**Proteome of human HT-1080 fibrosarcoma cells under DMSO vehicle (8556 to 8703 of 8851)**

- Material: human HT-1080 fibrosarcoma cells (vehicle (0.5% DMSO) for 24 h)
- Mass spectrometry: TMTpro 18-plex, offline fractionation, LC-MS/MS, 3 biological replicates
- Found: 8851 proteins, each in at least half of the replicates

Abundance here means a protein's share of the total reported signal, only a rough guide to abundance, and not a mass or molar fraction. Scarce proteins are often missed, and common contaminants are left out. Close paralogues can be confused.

{"Symbol": "SLC35C2", "Accession": "Q9NQQ7", "Abundance (ppm)": 0.34}
{"Symbol": "ORAI3", "Accession": "Q9BRQ5", "Abundance (ppm)": 0.34}
{"Symbol": "MFSD6", "Accession": "Q6ZSS7", "Abundance (ppm)": 0.34}
{"Symbol": "PARP16", "Accession": "Q8N5Y8", "Abundance (ppm)": 0.34}
{"Symbol": "CTSV", "Accession": "O60911", "Abundance (ppm)": 0.34}
{"Symbol": "SLC30A4", "Accession": "O14863", "Abundance (ppm)": 0.33}
{"Symbol": "LETM2", "Accession": "H0YCZ8", "Abundance (ppm)": 0.33}
{"Symbol": "PRICKLE3", "Accession": "O43900", "Abundance (ppm)": 0.33}
{"Symbol": "SPTBN5", "Accession": "Q9NRC6", "Abundance (ppm)": 0.33}
{"Symbol": "DYRK3", "Accession": "O43781", "Abundance (ppm)": 0.33}
{"Symbol": "ORAI2", "Accession": "Q96SN7", "Abundance (ppm)": 0.33}
{"Symbol": "TRAF5", "Accession": "O00463", "Abundance (ppm)": 0.33}
{"Symbol": "LBH", "Accession": "B5MCP4", "Abundance (ppm)": 0.33}
{"Symbol": "ZNF213", "Accession": "O14771", "Abundance (ppm)": 0.33}
{"Symbol": "MID2", "Accession": "Q9UJV3", "Abundance (ppm)": 0.33}
{"Symbol": "TCP11L2", "Accession": "Q8N4U5", "Abundance (ppm)": 0.33}
{"Symbol": "HOXC10", "Accession": "Q9NYD6", "Abundance (ppm)": 0.33}
{"Symbol": "SPTBN4", "Accession": "Q9H254", "Abundance (ppm)": 0.32}
{"Symbol": "POU2F2", "Accession": "A0A8I5KYI8", "Abundance (ppm)": 0.32}
{"Symbol": "SH2D2A", "Accession": "Q9NP31", "Abundance (ppm)": 0.32}
{"Symbol": "GMNN", "Accession": "O75496", "Abundance (ppm)": 0.32}
{"Symbol": "LYSMD3", "Accession": "Q7Z3D4", "Abundance (ppm)": 0.32}
{"Symbol": "GAREM1", "Accession": "Q9H706", "Abundance (ppm)": 0.32}
{"Symbol": "VGF", "Accession": "O15240", "Abundance (ppm)": 0.32}
{"Symbol": "BTG1", "Accession": "P62324", "Abundance (ppm)": 0.32}
{"Symbol": "SLC41A1", "Accession": "Q8IVJ1", "Abundance (ppm)": 0.31}
{"Symbol": "SLC41A2", "Accession": "Q96JW4", "Abundance (ppm)": 0.31}
{"Symbol": "RBM47", "Accession": "A0AV96", "Abundance (ppm)": 0.31}
{"Symbol": "DUSP22", "Accession": "Q9NRW4", "Abundance (ppm)": 0.31}
{"Symbol": "RBAK", "Accession": "Q9NYW8", "Abundance (ppm)": 0.31}
{"Symbol": "XK", "Accession": "P51811", "Abundance (ppm)": 0.31}
{"Symbol": "KCTD2", "Accession": "Q14681", "Abundance (ppm)": 0.31}
{"Symbol": "RAB20", "Accession": "Q9NX57", "Abundance (ppm)": 0.31}
{"Symbol": "MIIP", "Accession": "Q5JXC2", "Abundance (ppm)": 0.31}
{"Symbol": "RASD1", "Accession": "Q9Y272", "Abundance (ppm)": 0.3}
{"Symbol": "CDCA4", "Accession": "Q9BXL8", "Abundance (ppm)": 0.3}
{"Symbol": "NECTIN4", "Accession": "Q96NY8", "Abundance (ppm)": 0.3}
{"Symbol": "LYST", "Accession": "Q99698", "Abundance (ppm)": 0.3}
{"Symbol": "CA8", "Accession": "P35219", "Abundance (ppm)": 0.3}
{"Symbol": "STK40", "Accession": "Q8N2I9", "Abundance (ppm)": 0.3}
{"Symbol": "GMFG", "Accession": "O60234", "Abundance (ppm)": 0.3}
{"Symbol": "RAB36", "Accession": "O95755", "Abundance (ppm)": 0.3}
{"Symbol": "ARVCF", "Accession": "O00192", "Abundance (ppm)": 0.3}
{"Symbol": "ROPN1L", "Accession": "Q96C74", "Abundance (ppm)": 0.3}
{"Symbol": "ANKRD36C", "Accession": "A0A8J8YUB5", "Abundance (ppm)": 0.3}
{"Symbol": "HIPK3", "Accession": "Q9H422", "Abundance (ppm)": 0.29}
{"Symbol": "RHOBTB2", "Accession": "Q9BYZ6", "Abundance (ppm)": 0.29}
{"Symbol": "TTC39B", "Accession": "Q5VTQ0", "Abundance (ppm)": 0.29}
{"Symbol": "TBC1D31", "Accession": "Q96DN5", "Abundance (ppm)": 0.29}
{"Symbol": "MAT1A", "Accession": "Q00266", "Abundance (ppm)": 0.29}
{"Symbol": "FICD", "Accession": "Q9BVA6", "Abundance (ppm)": 0.29}
{"Symbol": "THAP6", "Accession": "Q8TBB0", "Abundance (ppm)": 0.29}
{"Symbol": "CXADR", "Accession": "P78310", "Abundance (ppm)": 0.29}
{"Symbol": "RNF8", "Accession": "O76064", "Abundance (ppm)": 0.28}
{"Symbol": "PPDPF", "Accession": "Q9H3Y8", "Abundance (ppm)": 0.28}
{"Symbol": "ZNF513", "Accession": "Q8N8E2", "Abundance (ppm)": 0.28}
{"Symbol": "ATP7B", "Accession": "P35670", "Abundance (ppm)": 0.28}
{"Symbol": "CD1D", "Accession": "P15813", "Abundance (ppm)": 0.28}
{"Symbol": "NFKBIA", "Accession": "P25963", "Abundance (ppm)": 0.28}
{"Symbol": "SRPX2", "Accession": "O60687", "Abundance (ppm)": 0.28}
{"Symbol": "NHLRC3", "Accession": "Q5JS37", "Abundance (ppm)": 0.28}
{"Symbol": "LRRC58", "Accession": "Q96CX6", "Abundance (ppm)": 0.28}
{"Symbol": "SOCS5", "Accession": "O75159", "Abundance (ppm)": 0.28}
{"Symbol": "ZSCAN30", "Accession": "Q86W11", "Abundance (ppm)": 0.28}
{"Symbol": "DAP", "Accession": "B4DQ75", "Abundance (ppm)": 0.28}
{"Symbol": "UHMK1", "Accession": "Q8TAS1", "Abundance (ppm)": 0.27}
{"Symbol": "MOXD1", "Accession": "Q6UVY6", "Abundance (ppm)": 0.27}
{"Symbol": "ENTPD7", "Accession": "Q9NQZ7", "Abundance (ppm)": 0.27}
{"Symbol": "SAYSD1", "Accession": "Q9NPB0", "Abundance (ppm)": 0.27}
{"Symbol": "GRID1", "Accession": "Q9ULK0", "Abundance (ppm)": 0.27}
{"Symbol": "MCOLN3", "Accession": "Q8TDD5", "Abundance (ppm)": 0.27}
{"Symbol": "KLF13", "Accession": "Q9Y2Y9", "Abundance (ppm)": 0.27}
{"Symbol": "PLEKHH3", "Accession": "Q7Z736", "Abundance (ppm)": 0.27}
{"Symbol": "KIF3C", "Accession": "O14782", "Abundance (ppm)": 0.27}
{"Symbol": "TMEM135", "Accession": "Q86UB9", "Abundance (ppm)": 0.27}
{"Symbol": "STAC", "Accession": "Q99469", "Abundance (ppm)": 0.26}
{"Symbol": "ZNF263", "Accession": "D3DUC1", "Abundance (ppm)": 0.26}
{"Symbol": "IFNGR2", "Accession": "E7EUY1", "Abundance (ppm)": 0.26}
{"Symbol": "ZSCAN32", "Accession": "I3L4W6", "Abundance (ppm)": 0.26}
{"Symbol": "TLR4", "Accession": "O00206", "Abundance (ppm)": 0.26}
{"Symbol": "GK5", "Accession": "Q6ZS86", "Abundance (ppm)": 0.25}
{"Symbol": "TSPAN17", "Accession": "J3KNG2", "Abundance (ppm)": 0.25}
{"Symbol": "PREX2", "Accession": "Q70Z35", "Abundance (ppm)": 0.25}
{"Symbol": "NDUFAF7", "Accession": "Q7L592", "Abundance (ppm)": 0.25}
{"Symbol": "ERCC6L2", "Accession": "Q5T890", "Abundance (ppm)": 0.25}
{"Symbol": "KLHDC10", "Accession": "Q6PID8", "Abundance (ppm)": 0.24}
{"Symbol": "GMPR", "Accession": "P36959", "Abundance (ppm)": 0.24}
{"Symbol": "PHTF1", "Accession": "Q9UMS5", "Abundance (ppm)": 0.24}
{"Symbol": "GATA2", "Accession": "A0A8Q3WLD0", "Abundance (ppm)": 0.23}
{"Symbol": "POLD4", "Accession": "Q9HCU8", "Abundance (ppm)": 0.23}
{"Symbol": "ZDHHC12", "Accession": "Q5T269", "Abundance (ppm)": 0.23}
{"Symbol": "RGL1", "Accession": "Q9NZL6", "Abundance (ppm)": 0.23}
{"Symbol": "ZNF852", "Accession": "Q6ZMS4", "Abundance (ppm)": 0.23}
{"Symbol": "CNIH1", "Accession": "G3V4K0", "Abundance (ppm)": 0.23}
{"Symbol": "TMEM204", "Accession": "Q9BSN7", "Abundance (ppm)": 0.23}
{"Symbol": "RCBTB1", "Accession": "Q8NDN9", "Abundance (ppm)": 0.22}
{"Symbol": "GOLGA6L24", "Accession": "P0DX00", "Abundance (ppm)": 0.22}
{"Symbol": "ZNF444", "Accession": "Q8N0Y2", "Abundance (ppm)": 0.22}
{"Symbol": "ALPK2", "Accession": "Q86TB3", "Abundance (ppm)": 0.22}
{"Symbol": "YIPF2", "Accession": "Q9BWQ6", "Abundance (ppm)": 0.22}
{"Symbol": "ZNF551", "Accession": "Q7Z340", "Abundance (ppm)": 0.22}
{"Symbol": "CDKN1C", "Accession": "A0A0G2JPX0", "Abundance (ppm)": 0.22}
{"Symbol": "CCNL2", "Accession": "Q96S94", "Abundance (ppm)": 0.22}
{"Symbol": "FBXL15", "Accession": "Q9H469", "Abundance (ppm)": 0.22}
{"Symbol": "NGFR", "Accession": "P08138", "Abundance (ppm)": 0.21}
{"Symbol": "KCNK1", "Accession": "O00180", "Abundance (ppm)": 0.21}
{"Symbol": "ZNF771", "Accession": "Q7L3S4", "Abundance (ppm)": 0.21}
{"Symbol": "MMP16", "Accession": "P51512", "Abundance (ppm)": 0.21}
{"Symbol": "MBLAC1", "Accession": "A4D2B0", "Abundance (ppm)": 0.21}
{"Symbol": "PLSCR4", "Accession": "Q9NRQ2", "Abundance (ppm)": 0.21}
{"Symbol": "ARHGAP45", "Accession": "Q92619", "Abundance (ppm)": 0.21}
{"Symbol": "FAN1", "Accession": "Q9Y2M0", "Abundance (ppm)": 0.21}
{"Symbol": "EGFL7", "Accession": "Q9UHF1", "Abundance (ppm)": 0.21}
{"Symbol": "FEM1A", "Accession": "Q9BSK4", "Abundance (ppm)": 0.21}
{"Symbol": "TNXB", "Accession": "A0A3B3ISX9", "Abundance (ppm)": 0.2}
{"Symbol": "CACNB3", "Accession": "P54284", "Abundance (ppm)": 0.2}
{"Symbol": "TUBB8", "Accession": "Q3ZCM7", "Abundance (ppm)": 0.2}
{"Symbol": "MAGEA9", "Accession": "P43362", "Abundance (ppm)": 0.2}
{"Symbol": "LOC122526780", "Accession": "A0A590UJ96", "Abundance (ppm)": 0.2}
{"Symbol": "CRY2", "Accession": "A0A0D2X7Z3", "Abundance (ppm)": 0.2}
{"Symbol": "UBE2W", "Accession": "X6REH9", "Abundance (ppm)": 0.2}
{"Symbol": "ADAMTS2", "Accession": "O95450", "Abundance (ppm)": 0.2}
{"Symbol": "DYNC2I1", "Accession": "Q8WVS4", "Abundance (ppm)": 0.2}
{"Symbol": "ESPNL", "Accession": "Q6ZVH7", "Abundance (ppm)": 0.19}
{"Symbol": "GPR158", "Accession": "Q5T848", "Abundance (ppm)": 0.19}
{"Symbol": "KDM6B", "Accession": "O15054", "Abundance (ppm)": 0.19}
{"Symbol": "CFAP45", "Accession": "Q9UL16", "Abundance (ppm)": 0.19}
{"Symbol": "SWI5", "Accession": "V9GYD7", "Abundance (ppm)": 0.19}
{"Symbol": "RNF17", "Accession": "Q9BXT8", "Abundance (ppm)": 0.19}
{"Symbol": "SEMA4G", "Accession": "Q9NTN9", "Abundance (ppm)": 0.18}
{"Symbol": "PLCD1", "Accession": "P51178", "Abundance (ppm)": 0.18}
{"Symbol": "PABPC3", "Accession": "Q9H361", "Abundance (ppm)": 0.18}
{"Symbol": "SMIM19", "Accession": "Q96E16", "Abundance (ppm)": 0.18}
{"Symbol": "ADCK5", "Accession": "Q3MIX3", "Abundance (ppm)": 0.18}
{"Symbol": "PTPDC1", "Accession": "A0A087WTF0", "Abundance (ppm)": 0.18}
{"Symbol": "DENND1A", "Accession": "A0A0A0MS48", "Abundance (ppm)": 0.18}
{"Symbol": "MIPOL1", "Accession": "A0A8Q3SHY7", "Abundance (ppm)": 0.18}
{"Symbol": "ZNF395", "Accession": "Q9H8N7", "Abundance (ppm)": 0.18}
{"Symbol": "USF3", "Accession": "Q68DE3", "Abundance (ppm)": 0.18}
{"Symbol": "DNAH14", "Accession": "A0A804HLD3", "Abundance (ppm)": 0.18}
{"Symbol": "ZXDB", "Accession": "P98169", "Abundance (ppm)": 0.17}
{"Symbol": "SLC9A9", "Accession": "Q8IVB4", "Abundance (ppm)": 0.17}
{"Symbol": "MARCHF3", "Accession": "Q86UD3", "Abundance (ppm)": 0.17}
{"Symbol": "CHRNA5", "Accession": "P30532", "Abundance (ppm)": 0.17}
{"Symbol": "TEX14", "Accession": "Q8IWB6", "Abundance (ppm)": 0.17}
{"Symbol": "RAD51", "Accession": "Q06609", "Abundance (ppm)": 0.17}
{"Symbol": "TBC1D30", "Accession": "Q9Y2I9", "Abundance (ppm)": 0.17}
{"Symbol": "ARHGAP19", "Accession": "Q14CB8", "Abundance (ppm)": 0.17}